## Formaldehyde cross-linked nucleic acid–protein complexes from organic solvent extraction versus total lysate in human HEK293T cells [1-345 of 690]

HEK293T cells were cross-linked with formaldehyde, which covalently attaches proteins to the DNA and RNA they bind. The cells were lysed in TRIzol, and the nucleic acid–protein complexes at the interphase and in the organic phase were precipitated with isopropanol. No further affinity purification was done. The proteins in this crude precipitate are compared with a total lysate of the same cells.

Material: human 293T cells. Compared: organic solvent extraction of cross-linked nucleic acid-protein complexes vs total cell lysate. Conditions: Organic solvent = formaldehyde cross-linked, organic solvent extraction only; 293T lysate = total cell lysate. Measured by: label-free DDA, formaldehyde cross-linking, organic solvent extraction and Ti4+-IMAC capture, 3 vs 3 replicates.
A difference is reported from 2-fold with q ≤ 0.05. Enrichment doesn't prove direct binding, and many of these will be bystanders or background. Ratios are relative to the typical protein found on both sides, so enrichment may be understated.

Of 3790 proteins tested, 690 were enriched.

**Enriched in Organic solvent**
  KIFC1, Kinesin-like protein KIFC1: 68-fold, 3/3 agree
  REXO4, RNA exonuclease 4: 39-fold, 3/3 agree
  RPL29, Large ribosomal subunit protein eL29: 35-fold, 3/3 agree
  HMGA1, High mobility group protein HMG-I/HMG-Y: 32-fold, 3/3 agree
  H1-2, Histone H1.2: 28-fold, 3/3 agree
  SYNE2, Nesprin-2: 24-fold, 3/3 agree
  KLC4, Kinesin light chain 4: 24-fold, 3/3 agree
  SURF6, Surfeit locus protein 6: 22-fold, 3/3 agree
  MARCKS, Myristoylated alanine-rich C-kinase substrate: 22-fold, 3/3 agree
  ZNF281, Zinc finger protein 281: 21-fold, 3/3 agree
  H2AC6/H2AC25/H2AC4, Histone H2A type 1-C: 19-fold, 3/3 agree
  CASC3, Protein CASC3: 18-fold, 3/3 agree
  BLM, RecQ-like DNA helicase BLM: 18-fold, 3/3 agree
  KLHL22, Kelch-like protein 22: 18-fold, 2/2 agree
  SMARCAL1, SWI/SNF-related matrix-associated actin-dependent regulator of chromatin subfamily A-like protein 1: 16-fold, 2/2 agree
  YBX1, Y-box-binding protein 1: 15-fold, 3/3 agree
  FRG1, Protein FRG1: 15-fold, 3/3 agree
  PRRC2C, Protein PRRC2C: 15-fold, 3/3 agree
  YLPM1, YLP motif-containing protein 1: 14-fold, 3/3 agree
  C1orf122, Uncharacterized protein C1orf122: 13-fold, 2/2 agree
  DIDO1, Death-inducer obliterator 1: 13-fold, 3/3 agree
  EIF4B, Eukaryotic translation initiation factor 4B: 13-fold, 3/3 agree
  CCDC86, Coiled-coil domain-containing protein 86: 13-fold, 3/3 agree
  SLX9, Ribosome biogenesis protein SLX9 homolog: 11-fold, 3/3 agree
  PPIG, Peptidyl-prolyl cis-trans isomerase G: 11-fold, 3/3 agree
  PRRC2A, Protein PRRC2A: 11-fold, 3/3 agree
  PPHLN1, Periphilin-1: 11-fold, 3/3 agree
  KHDRBS1, KH domain-containing, RNA-binding, signal transduction-associated protein 1: 11-fold, 3/3 agree
  CIZ1, Cip1-interacting zinc finger protein: 11-fold, 3/3 agree
  NCAPD3, Condensin-2 complex subunit D3: 10-fold, 3/3 agree
  RBM15, RNA-binding protein 15: 9.9-fold, 3/3 agree
  WDR33, pre-mRNA 3' end processing protein WDR33: 9.6-fold, 3/3 agree
  ATF7IP, Activating transcription factor 7-interacting protein 1: 9.3-fold, 3/3 agree
  AKAP1, A-kinase anchor protein 1, mitochondrial: 9.1-fold, 3/3 agree
  ZC3H18, Zinc finger CCCH domain-containing protein 18: 9.1-fold, 3/3 agree
  NUFIP2, FMR1-interacting protein NUFIP2: 8.9-fold, 3/3 agree
  SRFBP1, Serum response factor-binding protein 1: 8.9-fold, 3/3 agree
  ZC3H4, Zinc finger CCCH domain-containing protein 4: 8.6-fold, 3/3 agree
  DDX31, ATP-dependent DNA helicase DDX31: 8.6-fold, 3/3 agree
  ZCCHC9, Zinc finger CCHC domain-containing protein 9: 8.5-fold, 3/3 agree
  THRAP3, Thyroid hormone receptor-associated protein 3: 8.4-fold, 3/3 agree
  STRBP, Spermatid perinuclear RNA-binding protein: 8.3-fold, 3/3 agree
  NOP9, Nucleolar protein 9: 8.2-fold, 3/3 agree
  GATAD2B, Transcriptional repressor p66-beta: 8.2-fold, 3/3 agree
  FAM120A, Constitutive coactivator of PPAR-gamma-like protein 1: 8.2-fold, 3/3 agree
  TUT4, Terminal uridylyltransferase 4: 8.1-fold, 2/2 agree
  ZFR, Zinc finger RNA-binding protein: 8-fold, 3/3 agree
  MRPL9, Large ribosomal subunit protein bL9m: 7.9-fold, 3/3 agree
  EIF4ENIF1, Eukaryotic translation initiation factor 4E transporter: 7.9-fold, 3/3 agree
  MAZ, Myc-associated zinc finger protein: 7.9-fold, 3/3 agree
  PURA, Transcriptional activator protein Pur-alpha: 7.8-fold, 3/3 agree
  RPL31, Large ribosomal subunit protein eL31: 7.7-fold, 3/3 agree
  RPL7, Large ribosomal subunit protein uL30: 7.6-fold, 3/3 agree
  SUMF2, Inactive C-alpha-formylglycine-generating enzyme 2: 7.6-fold, 3/3 agree
  CPSF4, Cleavage and polyadenylation specificity factor subunit 4: 7.6-fold, 3/3 agree
  POP1, Ribonucleases P/MRP protein subunit POP1: 7.5-fold, 3/3 agree
  ZNF326, DBIRD complex subunit ZNF326: 7.5-fold, 3/3 agree
  POLDIP3, Polymerase delta-interacting protein 3: 7.3-fold, 3/3 agree
  KNOP1, Lysine-rich nucleolar protein 1: 7.3-fold, 3/3 agree
  NKAP, NF-kappa-B-activating protein: 7.2-fold, 3/3 agree
  BUD13, BUD13 homolog: 7.2-fold, 2/2 agree
  SF1, Splicing factor 1: 7.1-fold, 3/3 agree
  NCBP3, Nuclear cap-binding protein subunit 3: 7.1-fold, 3/3 agree
  CASP8, Caspase-8: 7-fold, 2/2 agree
  RPL35, Large ribosomal subunit protein uL29: 7-fold, 3/3 agree
  UTP3, Something about silencing protein 10: 7-fold, 3/3 agree
  HELZ, Probable helicase with zinc finger domain: 6.9-fold, 3/3 agree
  PINX1, PIN2/TERF1-interacting telomerase inhibitor 1: 6.9-fold, 3/3 agree
  PDS5B, Sister chromatid cohesion protein PDS5 homolog B: 6.9-fold, 3/3 agree
  PRPF3, U4/U6 small nuclear ribonucleoprotein Prp3: 6.8-fold, 3/3 agree
  TXLNA, Alpha-taxilin: 6.8-fold, 3/3 agree
  NOM1, Nucleolar MIF4G domain-containing protein 1: 6.8-fold, 3/3 agree
  SAFB2, Scaffold attachment factor B2: 6.7-fold, 3/3 agree
  GNL3, Guanine nucleotide-binding protein-like 3: 6.7-fold, 3/3 agree
  MKI67, Proliferation marker protein Ki-67: 6.7-fold, 3/3 agree
  RBM22, Pre-mRNA-splicing factor RBM22: 6.6-fold, 3/3 agree
  GPATCH8, G patch domain-containing protein 8: 6.6-fold, 3/3 agree
  PCF11, Pre-mRNA cleavage complex 2 protein Pcf11: 6.6-fold, 3/3 agree
  RPL6, Large ribosomal subunit protein eL6: 6.6-fold, 3/3 agree
  ZNF638, Zinc finger protein 638: 6.5-fold, 3/3 agree
  PPIL2, RING-type E3 ubiquitin-protein ligase PPIL2: 6.5-fold, 3/3 agree
  TMA7, Translation machinery-associated protein 7: 6.5-fold, 3/3 agree
  PCM1, Pericentriolar material 1 protein: 6.5-fold, 3/3 agree
  UTP18, U3 small nucleolar RNA-associated protein 18 homolog: 6.4-fold, 3/3 agree
  LUZP1, Leucine zipper protein 1: 6.4-fold, 3/3 agree
  KIF23, Kinesin-like protein KIF23: 6.3-fold, 3/3 agree
  CMSS1, Protein CMSS1: 6.2-fold, 3/3 agree
  MTG1, Mitochondrial ribosome-associated GTPase 1: 6.2-fold, 3/3 agree
  NUP42, Nucleoporin NUP42: 6.1-fold, 3/3 agree
  RRP9, U3 small nucleolar RNA-interacting protein 2: 6.1-fold, 3/3 agree
  ZCCHC17, Zinc finger CCHC domain-containing protein 17: 6.1-fold, 3/3 agree
  GNL3L, Guanine nucleotide-binding protein-like 3-like protein: 6.1-fold, 3/3 agree
  CDC16, Cell division cycle protein 16 homolog: 6.1-fold, 3/3 agree
  ZNF428, Zinc finger protein 428: 6-fold, 3/3 agree
  FAM32A, Protein FAM32A: 6-fold, 3/3 agree
  RPL36A/RPL36AL, Large ribosomal subunit protein eL42: 5.9-fold, 3/3 agree
  WBP11, WW domain-binding protein 11: 5.9-fold, 3/3 agree
  USP36, Ubiquitin carboxyl-terminal hydrolase 36: 5.9-fold, 3/3 agree
  MVB12A, Multivesicular body subunit 12A: 5.9-fold, 3/3 agree
  RRP1B, Ribosomal RNA processing protein 1 homolog B: 5.8-fold, 3/3 agree
  PPP1R10, Serine/threonine-protein phosphatase 1 regulatory subunit 10: 5.8-fold, 3/3 agree
  FUBP1, Far upstream element-binding protein 1: 5.8-fold, 3/3 agree
  ARGLU1, Arginine and glutamate-rich protein 1: 5.8-fold, 2/2 agree
  SPEN, Msx2-interacting protein: 5.7-fold, 3/3 agree
  RBM4B, RNA-binding protein 4B: 5.6-fold, 3/3 agree
  MORC3, MORC family CW-type zinc finger protein 3: 5.6-fold, 3/3 agree
  ZNF592, Zinc finger protein 592: 5.6-fold, 3/3 agree
  RNMT, mRNA cap guanine-N(7) methyltransferase: 5.5-fold, 3/3 agree
  DDX56, Probable ATP-dependent RNA helicase DDX56: 5.5-fold, 3/3 agree
  XIAP, E3 ubiquitin-protein ligase XIAP: 5.5-fold, 2/2 agree
  RBM27, RNA-binding protein 27: 5.5-fold, 3/3 agree
  MCM10, Protein MCM10 homolog: 5.4-fold, 3/3 agree
  LIN28B, Protein lin-28 homolog B: 5.4-fold, 3/3 agree
  WTAP, Pre-mRNA-splicing regulator WTAP: 5.4-fold, 3/3 agree
  C9orf78, Splicing factor C9orf78: 5.3-fold, 3/3 agree
  SMCHD1, Structural maintenance of chromosomes flexible hinge domain-containing protein 1: 5.3-fold, 3/3 agree
  U2SURP, U2 snRNP-associated SURP motif-containing protein: 5.3-fold, 3/3 agree
  BOD1L1, Biorientation of chromosomes in cell division protein 1-like 1: 5.3-fold, 3/3 agree
  ADNP, Activity-dependent neuroprotector homeobox protein: 5.3-fold, 3/3 agree
  NXF1, Nuclear RNA export factor 1: 5.2-fold, 3/3 agree
  PUM3, Pumilio homolog 3: 5.2-fold, 3/3 agree
  IGF2BP3, Insulin-like growth factor 2 mRNA-binding protein 3: 5.2-fold, 3/3 agree
  RACGAP1, Rac GTPase-activating protein 1: 5.2-fold, 3/3 agree
  RRBP1, Ribosome-binding protein 1: 5.2-fold, 3/3 agree
  MRPL40, Large ribosomal subunit protein mL40: 5.2-fold, 3/3 agree
  SMARCD2, SWI/SNF-related matrix-associated actin-dependent regulator of chromatin subfamily D member 2: 5.1-fold, 3/3 agree
  LARP7, La-related protein 7: 5.1-fold, 3/3 agree
  NIPBL, Nipped-B-like protein: 5.1-fold, 3/3 agree
  PYM1, Partner of Y14 and mago: 5.1-fold, 3/3 agree
  C8orf33, UPF0488 protein C8orf33: 5.1-fold, 3/3 agree
  M6PR, Cation-dependent mannose-6-phosphate receptor: 5.1-fold, 3/3 agree
  RPL8, Large ribosomal subunit protein uL2: 5.1-fold, 3/3 agree
  POLR1G, DNA-directed RNA polymerase I subunit RPA34: 5-fold, 3/3 agree
  SF3B2, Splicing factor 3B subunit 2: 5-fold, 3/3 agree
  CELF1, CUGBP Elav-like family member 1: 5-fold, 3/3 agree
  GRIPAP1, GRIP1-associated protein 1: 5-fold, 3/3 agree
  RBM25, RNA-binding protein 25: 5-fold, 3/3 agree
  ELOA, Elongin-A: 5-fold, 2/2 agree
  RPF1, Ribosome production factor 1: 5-fold, 3/3 agree
  MAP4, Microtubule-associated protein 4: 4.9-fold, 3/3 agree
  TAF15, TATA-binding protein-associated factor 2N: 4.9-fold, 3/3 agree
  MTX2, Metaxin-2: 4.9-fold, 2/2 agree
  MBNL1, Muscleblind-like protein 1: 4.9-fold, 3/3 agree
  TMEM214, Transmembrane protein 214: 4.9-fold, 3/3 agree
  RTF2, Replication termination factor 2: 4.9-fold, 3/3 agree
  DHX8, ATP-dependent RNA helicase DHX8: 4.8-fold, 3/3 agree
  PES1, Pescadillo homolog: 4.8-fold, 3/3 agree
  ZNF346, Zinc finger protein 346: 4.8-fold, 3/3 agree
  ZNF318, Zinc finger protein 318: 4.8-fold, 3/3 agree
  HAUS3, HAUS augmin-like complex subunit 3: 4.8-fold, 3/3 agree
  UBAP2, Ubiquitin-associated protein 2: 4.8-fold, 3/3 agree
  TPX2, Targeting protein for Xklp2: 4.8-fold, 3/3 agree
  IK, Protein Red: 4.7-fold, 3/3 agree
  BUD23, 18S rRNA (guanine-N(7))-methyltransferase: 4.7-fold, 3/3 agree
  GIGYF2, GRB10-interacting GYF protein 2: 4.7-fold, 3/3 agree
  BAG4, BAG family molecular chaperone regulator 4: 4.7-fold, 3/3 agree
  PIP5K1A, Phosphatidylinositol 4-phosphate 5-kinase type-1 alpha: 4.7-fold, 3/3 agree
  SETD1A, Histone-lysine N-methyltransferase SETD1A: 4.7-fold, 3/3 agree
  NMD3, 60S ribosomal export protein NMD3: 4.7-fold, 3/3 agree
  BCLAF1, Bcl-2-associated transcription factor 1: 4.7-fold, 3/3 agree
  GPT2, Alanine aminotransferase 2: 4.7-fold, 3/3 agree
  PCNT, Pericentrin: 4.7-fold, 3/3 agree
  CEP55, Centrosomal protein of 55 kDa: 4.7-fold, 3/3 agree
  NOL8, Nucleolar protein 8: 4.6-fold, 3/3 agree
  ATXN2, Ataxin-2: 4.6-fold, 3/3 agree
  RBMX, RNA-binding motif protein, X chromosome: 4.6-fold, 3/3 agree
  MATR3, Matrin-3: 4.6-fold, 3/3 agree
  RPS27, Small ribosomal subunit protein eS27: 4.6-fold, 3/3 agree
  RSL1D1, Ribosomal L1 domain-containing protein 1: 4.5-fold, 3/3 agree
  RPRD2, Regulation of nuclear pre-mRNA domain-containing protein 2: 4.5-fold, 3/3 agree
  SYNE1, Nesprin-1: 4.5-fold, 3/3 agree
  AGFG1, Arf-GAP domain and FG repeat-containing protein 1: 4.5-fold, 3/3 agree
  NGDN, Neuroguidin: 4.4-fold, 3/3 agree
  CLTB, Clathrin light chain B: 4.4-fold, 3/3 agree
  STEEP1, STING ER exit protein: 4.4-fold, 3/3 agree
  ZNF512, Zinc finger protein 512: 4.4-fold, 3/3 agree
  NOL10, Nucleolar protein 10: 4.4-fold, 3/3 agree
  NUMA1, Nuclear mitotic apparatus protein 1: 4.3-fold, 3/3 agree
  PHIP, PH-interacting protein: 4.3-fold, 3/3 agree
  TXLNG, Gamma-taxilin: 4.3-fold, 3/3 agree
  INCENP, Inner centromere protein: 4.3-fold, 3/3 agree
  DDX10, Probable ATP-dependent RNA helicase DDX10: 4.3-fold, 3/3 agree
  RBM6, RNA-binding protein 6: 4.3-fold, 3/3 agree
  GNL2, Nucleolar GTP-binding protein 2: 4.3-fold, 3/3 agree
  WDR43, WD repeat-containing protein 43: 4.3-fold, 3/3 agree
  NELFE, Negative elongation factor E: 4.2-fold, 3/3 agree
  STAU1, Double-stranded RNA-binding protein Staufen homolog 1: 4.2-fold, 3/3 agree
  RBM28, RNA-binding protein 28: 4.2-fold, 3/3 agree
  HNRNPK, Heterogeneous nuclear ribonucleoprotein K: 4.2-fold, 3/3 agree
  SYPL1, Synaptophysin-like protein 1: 4.2-fold, 3/3 agree
  RBM10, RNA-binding protein 10: 4.2-fold, 3/3 agree
  RPL19, Large ribosomal subunit protein eL19: 4.2-fold, 3/3 agree
  HMCES, Abasic site processing protein HMCES: 4.2-fold, 3/3 agree
  SNIP1, Smad nuclear-interacting protein 1: 4.2-fold, 3/3 agree
  DGCR8, Microprocessor complex subunit DGCR8: 4.2-fold, 3/3 agree
  UTP25, U3 small nucleolar RNA-associated protein 25 homolog: 4.2-fold, 3/3 agree
  ATXN2L, Ataxin-2-like protein: 4.2-fold, 3/3 agree
  MDC1, Mediator of DNA damage checkpoint protein 1: 4.2-fold, 3/3 agree
  CDK11B, Cyclin-dependent kinase 11B: 4.2-fold, 3/3 agree
  YBX3, Y-box-binding protein 3: 4.1-fold, 3/3 agree
  POLR3C, DNA-directed RNA polymerase III subunit RPC3: 4.1-fold, 3/3 agree
  PRRC2B, Protein PRRC2B: 4.1-fold, 3/3 agree
  NUP153, Nuclear pore complex protein Nup153: 4.1-fold, 3/3 agree
  NDUFAF2, NADH dehydrogenase [ubiquinone] 1 alpha subcomplex assembly factor 2: 4.1-fold, 3/3 agree
  CADM1, Cell adhesion molecule 1: 4.1-fold, 3/3 agree
  MPRIP, Myosin phosphatase Rho-interacting protein: 4.1-fold, 3/3 agree
  MRPL46, Large ribosomal subunit protein mL46: 4-fold, 3/3 agree
  IMP4, U3 small nucleolar ribonucleoprotein protein IMP4: 4-fold, 3/3 agree
  BEND3, BEN domain-containing protein 3: 4-fold, 2/2 agree
  SFPQ, Splicing factor, proline- and glutamine-rich: 4-fold, 3/3 agree
  NCOA5, Nuclear receptor coactivator 5: 4-fold, 3/3 agree
  RBM34, RNA-binding protein 34: 4-fold, 3/3 agree
  ILF3, Interleukin enhancer-binding factor 3: 4-fold, 3/3 agree
  GCDH, Glutaryl-CoA dehydrogenase, mitochondrial: 3.9-fold, 3/3 agree
  WIZ, Protein Wiz: 3.9-fold, 3/3 agree
  QKI, KH domain-containing RNA-binding protein QKI: 3.9-fold, 3/3 agree
  NKRF, NF-kappa-B-repressing factor: 3.9-fold, 3/3 agree
  CUSTOS, Protein CUSTOS: 3.9-fold, 3/3 agree
  CHERP, Calcium homeostasis endoplasmic reticulum protein: 3.9-fold, 3/3 agree
  MID1, E3 ubiquitin-protein ligase Midline-1: 3.9-fold, 3/3 agree
  CNOT2, CCR4-NOT transcription complex subunit 2: 3.9-fold, 3/3 agree
  ZC3H14, Zinc finger CCCH domain-containing protein 14: 3.9-fold, 3/3 agree
  CWC22, Pre-mRNA-splicing factor CWC22 homolog: 3.9-fold, 3/3 agree
  SERBP1, SERPINE1 mRNA-binding protein 1: 3.9-fold, 3/3 agree
  NDUFAF1, Complex I intermediate-associated protein 30, mitochondrial: 3.9-fold, 3/3 agree
  RPL23A, Large ribosomal subunit protein uL23: 3.8-fold, 3/3 agree
  SRSF3, Serine/arginine-rich splicing factor 3: 3.8-fold, 3/3 agree
  MRPL54, Large ribosomal subunit protein mL54: 3.8-fold, 3/3 agree
  RPLP1, Large ribosomal subunit protein P1: 3.8-fold, 3/3 agree
  WDHD1, WD repeat and HMG-box DNA-binding protein 1: 3.8-fold, 3/3 agree
  TSPYL1, Testis-specific Y-encoded-like protein 1: 3.8-fold, 3/3 agree
  LEO1, RNA polymerase-associated protein LEO1: 3.8-fold, 3/3 agree
  NSUN5, 28S rRNA (cytosine-C(5))-methyltransferase: 3.8-fold, 3/3 agree
  ZCCHC3, Zinc finger CCHC domain-containing protein 3: 3.8-fold, 3/3 agree
  SND1, Staphylococcal nuclease domain-containing protein 1: 3.8-fold, 3/3 agree
  FUS, RNA-binding protein FUS: 3.8-fold, 3/3 agree
  UTRN, Utrophin: 3.8-fold, 3/3 agree
  RBM14, RNA-binding protein 14: 3.8-fold, 3/3 agree
  SFSWAP, Splicing factor, suppressor of white-apricot homolog: 3.8-fold, 3/3 agree
  SRSF5, Serine/arginine-rich splicing factor 5: 3.8-fold, 3/3 agree
  PAF1, RNA polymerase II-associated factor 1 homolog: 3.8-fold, 3/3 agree
  NOP2, 28S rRNA (cytosine(4447)-C(5))-methyltransferase: 3.7-fold, 3/3 agree
  SLU7, Pre-mRNA-splicing factor SLU7: 3.7-fold, 3/3 agree
  BAZ1A, Bromodomain adjacent to zinc finger domain protein 1A: 3.7-fold, 3/3 agree
  SNW1, SNW domain-containing protein 1: 3.7-fold, 3/3 agree
  RPL7A, Large ribosomal subunit protein eL8: 3.7-fold, 3/3 agree
  IGF2BP2, Insulin-like growth factor 2 mRNA-binding protein 2: 3.7-fold, 3/3 agree
  POLR2C, DNA-directed RNA polymerase II subunit RPB3: 3.7-fold, 3/3 agree
  UBTF, Nucleolar transcription factor 1: 3.7-fold, 3/3 agree
  NUP214, Nuclear pore complex protein Nup214: 3.7-fold, 3/3 agree
  CXXC1, CXXC-type zinc finger protein 1: 3.7-fold, 3/3 agree
  USP10, Ubiquitin carboxyl-terminal hydrolase 10: 3.7-fold, 3/3 agree
  SPOUT1, 28S rRNA (uridine-N(3))-methyltransferase: 3.6-fold, 3/3 agree
  RPS20, Small ribosomal subunit protein uS10: 3.6-fold, 3/3 agree
  GEMIN2, Gem-associated protein 2: 3.6-fold, 3/3 agree
  EPB41L3, Band 4.1-like protein 3: 3.6-fold, 3/3 agree
  NOL6, Nucleolar protein 6: 3.6-fold, 3/3 agree
  PPAN, Suppressor of SWI4 1 homolog: 3.6-fold, 3/3 agree
  RTF1, RNA polymerase-associated protein RTF1 homolog: 3.6-fold, 3/3 agree
  PHF8, Histone lysine demethylase PHF8: 3.6-fold, 3/3 agree
  NDC80, Kinetochore protein NDC80 homolog: 3.6-fold, 3/3 agree
  SAFB, Scaffold attachment factor B1: 3.6-fold, 3/3 agree
  YTHDF2, YTH domain-containing family protein 2: 3.6-fold, 3/3 agree
  TRAFD1, TRAF-type zinc finger domain-containing protein 1: 3.6-fold, 3/3 agree
  UPF3B, Regulator of nonsense transcripts 3B: 3.6-fold, 3/3 agree
  MEPCE, 7SK snRNA methylphosphate capping enzyme: 3.6-fold, 3/3 agree
  HNRNPA2B1, Heterogeneous nuclear ribonucleoproteins A2/B1: 3.6-fold, 3/3 agree
  MFAP1, Microfibrillar-associated protein 1: 3.6-fold, 3/3 agree
  LYN, Tyrosine-protein kinase Lyn: 3.6-fold, 3/3 agree
  KIN, DNA/RNA-binding protein KIN17: 3.6-fold, 3/3 agree
  LAMP1, Lysosome-associated membrane glycoprotein 1: 3.6-fold, 3/3 agree
  LMNA, Prelamin-A/C: 3.5-fold, 3/3 agree
  PMM2, Phosphomannomutase 2: 3.5-fold, 3/3 agree
  MRPL3, Large ribosomal subunit protein uL3m: 3.5-fold, 3/3 agree
  PRPF38A, Pre-mRNA-splicing factor 38A: 3.5-fold, 3/3 agree
  TCOF1, Treacle protein: 3.5-fold, 3/3 agree
  RPL17, Large ribosomal subunit protein uL22: 3.5-fold, 3/3 agree
  CDCA2, Cell division cycle-associated protein 2: 3.5-fold, 3/3 agree
  CTCF, Transcriptional repressor CTCF: 3.5-fold, 3/3 agree
  SPATS2, Spermatogenesis-associated serine-rich protein 2: 3.5-fold, 3/3 agree
  PRKRA, Interferon-inducible double-stranded RNA-dependent protein kinase activator A: 3.5-fold, 3/3 agree
  LYAR, Cell growth-regulating nucleolar protein: 3.5-fold, 3/3 agree
  RPF2, Ribosome production factor 2 homolog: 3.5-fold, 3/3 agree
  TACO1, Translational activator of cytochrome c oxidase 1: 3.4-fold, 3/3 agree
  PRPF40A, Pre-mRNA-processing factor 40 homolog A: 3.4-fold, 3/3 agree
  NCL, Nucleolin: 3.4-fold, 3/3 agree
  MAP7D1, MAP7 domain-containing protein 1: 3.4-fold, 3/3 agree
  FCF1, rRNA-processing protein FCF1 homolog: 3.4-fold, 3/3 agree
  LARP1, La-related protein 1: 3.4-fold, 3/3 agree
  CCNT1, Cyclin-T1: 3.4-fold, 3/3 agree
  MRPL24, Large ribosomal subunit protein uL24m: 3.4-fold, 3/3 agree
  YTHDF1, YTH domain-containing family protein 1: 3.4-fold, 3/3 agree
  RALY, RNA-binding protein Raly: 3.4-fold, 3/3 agree
  RNGTT, mRNA-capping enzyme: 3.4-fold, 3/3 agree
  DDX24, ATP-dependent RNA helicase DDX24: 3.4-fold, 3/3 agree
  MTDH, Protein LYRIC: 3.4-fold, 3/3 agree
  TJP2, Tight junction protein 2: 3.4-fold, 3/3 agree
  KDM2A, Lysine-specific demethylase 2A: 3.4-fold, 3/3 agree
  CKAP2, Cytoskeleton-associated protein 2: 3.4-fold, 3/3 agree
  DDX54, ATP-dependent RNA helicase DDX54: 3.4-fold, 3/3 agree
  KRR1, KRR1 small subunit processome component homolog: 3.3-fold, 3/3 agree
  HNRNPD, Heterogeneous nuclear ribonucleoprotein D0: 3.3-fold, 3/3 agree
  G3BP2, Ras GTPase-activating protein-binding protein 2: 3.3-fold, 3/3 agree
  EWSR1, RNA-binding protein EWS: 3.3-fold, 3/3 agree
  RPS15, Small ribosomal subunit protein uS19: 3.3-fold, 3/3 agree
  NOP53, Ribosome biogenesis protein NOP53: 3.3-fold, 3/3 agree
  SRCAP, Helicase SRCAP: 3.3-fold, 3/3 agree
  IGF2BP1, Insulin-like growth factor 2 mRNA-binding protein 1: 3.3-fold, 3/3 agree
  HNRNPH3, Heterogeneous nuclear ribonucleoprotein H3: 3.3-fold, 3/3 agree
  SRRT, Serrate RNA effector molecule homolog: 3.3-fold, 3/3 agree
  CSTF1, Cleavage stimulation factor subunit 1: 3.3-fold, 3/3 agree
  EXOC1, Exocyst complex component 1: 3.3-fold, 3/3 agree
  FUBP3, Far upstream element-binding protein 3: 3.3-fold, 3/3 agree
  RAVER1, Ribonucleoprotein PTB-binding 1: 3.3-fold, 3/3 agree
  ZRANB2, Zinc finger Ran-binding domain-containing protein 2: 3.3-fold, 3/3 agree
  CDK12, Cyclin-dependent kinase 12: 3.2-fold, 3/3 agree
  AGO2, Protein argonaute-2: 3.2-fold, 3/3 agree
  ANKHD1, Ankyrin repeat and KH domain-containing protein 1: 3.2-fold, 3/3 agree
  LSM14A, Protein LSM14 homolog A: 3.2-fold, 3/3 agree
  CDC5L, Cell division cycle 5-like protein: 3.2-fold, 3/3 agree
  SRP72, Signal recognition particle subunit SRP72: 3.2-fold, 3/3 agree
  ACIN1, Apoptotic chromatin condensation inducer in the nucleus: 3.2-fold, 3/3 agree
  UTP11, Probable U3 small nucleolar RNA-associated protein 11: 3.2-fold, 3/3 agree
  MRPS35, Small ribosomal subunit protein mS35: 3.2-fold, 3/3 agree
  DDX21, Nucleolar RNA helicase 2: 3.2-fold, 3/3 agree
  NBN, Nibrin: 3.2-fold, 3/3 agree
  RPL22L1, Ribosomal protein eL22-like: 3.2-fold, 3/3 agree
  SON, Protein SON: 3.2-fold, 3/3 agree
  PUM1, Pumilio homolog 1: 3.2-fold, 3/3 agree
  TRA2B, Transformer-2 protein homolog beta: 3.2-fold, 3/3 agree
  ABT1, Activator of basal transcription 1: 3.2-fold, 3/3 agree
  RNPS1, RNA-binding protein with serine-rich domain 1: 3.2-fold, 3/3 agree
  SRSF4, Serine/arginine-rich splicing factor 4: 3.2-fold, 3/3 agree
  RRP15, RRP15-like protein: 3.2-fold, 3/3 agree
  EIF5B, Eukaryotic translation initiation factor 5B: 3.2-fold, 3/3 agree
  PRPF6, Pre-mRNA-processing factor 6: 3.2-fold, 3/3 agree
  GATAD2A, Transcriptional repressor p66-alpha: 3.2-fold, 3/3 agree
  MRPS5, Small ribosomal subunit protein uS5m: 3.1-fold, 3/3 agree
  HNRNPM, Heterogeneous nuclear ribonucleoprotein M: 3.1-fold, 3/3 agree
  ESF1, ESF1 homolog: 3.1-fold, 3/3 agree
  RPS25, Small ribosomal subunit protein eS25: 3.1-fold, 3/3 agree
  ATRX, Transcriptional regulator ATRX: 3.1-fold, 3/3 agree

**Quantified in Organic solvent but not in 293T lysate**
  CWC15, Spliceosome-associated protein CWC15 homolog: 3/3 replicates
  CREG1, Protein CREG1: 3/3 replicates
  YTHDC1, YTH domain-containing protein 1: 3/3 replicates

Histones H1.2 and H2A, HMGA1 and RNA-binding proteins such as YBX1, KHDRBS1, CASC3 and FUBP1 are among the enriched rows, consistent with a nucleic acid–protein fraction. Cytoskeletal and membrane-associated proteins such as KIFC1, kinesin light chain 4, nesprin-2 and MARCKS are also enriched, so this precipitate is a crude fraction rather than a clean set of nucleic acid binders.